== yegU (Uncharacterized protein YegU), Escherichia coli [P76418] ==

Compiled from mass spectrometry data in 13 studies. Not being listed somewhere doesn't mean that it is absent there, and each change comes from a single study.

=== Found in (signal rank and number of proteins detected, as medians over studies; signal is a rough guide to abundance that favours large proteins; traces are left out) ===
* cultured cells  rank 1300 of 2000 (9 studies, middle half 1100 to 1300)
* cultured cells (Escherichia coli with Escherichia virus T7)  rank 1600 of 2700 (1 study)

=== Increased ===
* hfq deletion vs wild type [Escherichia coli K-12 MG1655 cells grown in Gutnick minimal medium and nitrogen-starved for 24 h]: 2.1-fold (n=3)
* Resc4 expression vs natural metC expression [soluble fraction of E. coli delta metC cells grown in minimal medium to stationary phase]: 1.6-fold (n=3)

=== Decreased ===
* sdsR deletion vs wild type [Escherichia coli K-12 MG1655 cells grown in Gutnick minimal medium and nitrogen-starved for 24 h]: 1.7-fold (n=3)
* lon E240K suppressor vs rnpA49 parent, both at 30 C [Escherichia coli K-12 MG1655 cultures]: 1.3-fold (n=2)
* lon E240K suppressor vs rnpA49 parent, both at 40 C [Escherichia coli K-12 MG1655 cultures]: 1.8-fold (n=2)
* 5x rnpA49 amplification vs rnpA49 parent, both at 30 C [Escherichia coli K-12 MG1655 cultures]: 1.8-fold (n=2)
* 5x rnpA49 amplification vs rnpA49 parent, both at 40 C [Escherichia coli K-12 MG1655 cultures]: 2.7-fold (n=2)